# TG 12:0_12:0_14:0

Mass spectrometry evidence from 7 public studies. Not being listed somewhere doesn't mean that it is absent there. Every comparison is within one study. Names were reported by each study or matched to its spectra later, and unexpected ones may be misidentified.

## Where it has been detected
17CM98 cells (Canis lupus familiaris) — 1 study
Angus cells (Canis lupus familiaris) — 1 study
CMT27 cells (Canis lupus familiaris) — 1 study
D17 cells (Canis lupus familiaris) — 1 study
Kinsey cells (Canis lupus familiaris) — 1 study
OSA8 cells (Canis lupus familiaris) — 1 study
head (Drosophila melanogaster) — 1 study
bone (Homo sapiens) — 1 study
intestinal lumen (Homo sapiens) — 1 study
stool (Homo sapiens) — 1 study
superior frontal grey matter (Homo sapiens) — 1 study
superior frontal white matter (Homo sapiens) — 1 study
superior parietal grey matter (Homo sapiens) — 1 study
superior parietal white matter (Homo sapiens) — 1 study
blood (Homo sapiens) — 1 study

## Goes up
blood plasma of B16F10 melanoma-bearing C57BL/6 mice; low vs high oleic acid diet, both with vehicle: 89× (n=6)